**Tumor protein p53 binding protein 2 (TP53BP2) in Chlorocebus sabaeus [A0A0D9RUD9]**

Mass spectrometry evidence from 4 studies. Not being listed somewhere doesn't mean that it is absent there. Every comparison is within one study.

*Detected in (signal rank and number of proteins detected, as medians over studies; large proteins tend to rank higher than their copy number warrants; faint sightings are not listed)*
- Vero E6 cells: no. 620 of 5100 (2 studies, 500 to 730)
- Vero E6 cells (Chlorocebus sabaeus with Severe acute respiratory syndrome coronavirus 2): no. 890 of 4400 (3 studies, 780 to 980)
- COS-7 cells: no. 4900 of 7900 (1 study)